Title: lapB Lipopolysaccharide assembly protein B in Escherichia coli

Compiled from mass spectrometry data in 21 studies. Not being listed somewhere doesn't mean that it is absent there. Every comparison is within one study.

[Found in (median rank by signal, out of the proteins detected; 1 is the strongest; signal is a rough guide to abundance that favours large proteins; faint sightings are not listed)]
cultured cells (Escherichia coli with Piromyces finnis) [rank 620 of 1600 (1 study)]
cultured cells [rank 1200 of 2400 (12 studies, middle half 990 to 1500)]
cultured cells (Escherichia coli with Escherichia virus T7) [rank 1400 of 2700 (1 study)]
cultured cells (Escherichia coli with Escherichia phage hildybeyeler) [rank 1500 of 2400 (1 study)]
biofilm [rank 1600 of 2400 (1 study)]

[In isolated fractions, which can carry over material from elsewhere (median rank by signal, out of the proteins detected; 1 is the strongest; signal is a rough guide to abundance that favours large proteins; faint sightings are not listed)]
cultured cells, membrane vesicles, gradient fraction 5 [rank 400 of 2000 (1 study)]
cultured cells, membrane vesicles, gradient fraction 4 [rank 420 of 2000 (1 study)]
cultured cells, membrane vesicles, gradient fraction 3 [rank 410 of 1600 (1 study)]
cultured cells, membrane vesicles, gradient fraction 6 [rank 460 of 2000 (1 study)]
cultured cells, membranes [rank 520 of 2000 (1 study)]
cultured cells, membrane vesicles, gradient fraction 7 [rank 570 of 2000 (1 study)]

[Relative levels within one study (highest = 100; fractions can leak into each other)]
fractions of cultured cells: membrane vesicles, gradient fraction 4 100, membrane vesicles, gradient fraction 5 98, membrane vesicles, gradient fraction 3 84, membrane vesicles, gradient fraction 6 77, down to membrane vesicles 44

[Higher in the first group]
Escherichia coli K-12 MG1655 cultures; 5x rnpA49 amplification vs rnpA49 parent, both at 40 C: 1.3× (n=2)

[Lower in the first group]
Escherichia coli W3110 Δrha cells carrying a rhamnose-inducible expression vector, grown in LB; periplasmic hGH production (OmpA signal peptide) vs empty vector: 1.7× (n=3)
Escherichia coli clinical isolate FI14 cultures in LB medium; recA deletion vs wild type, both treated with ciprofloxacin: 1.7× (n=6)

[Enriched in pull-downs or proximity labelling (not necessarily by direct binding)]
pull-downs from Escherichia coli MG1655 lysate with immobilized DXPS-ABP 1 adducts; DXPS-ABP 1 adduct pull-down vs biotin control: 2.2× (n=3, technical repeats)

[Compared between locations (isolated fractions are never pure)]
Escherichia coli K-12 MG1655 cells grown in LB to early stationary phase; Tris/Triton X-100-soluble fraction vs Tris-soluble fraction: quantified only in Triton-soluble (n=3)
Escherichia coli K-12 MG1655 cells grown in LB to early stationary phase; Tris/SDS-soluble fraction vs Tris-soluble fraction: quantified only in SDS-soluble (n=3)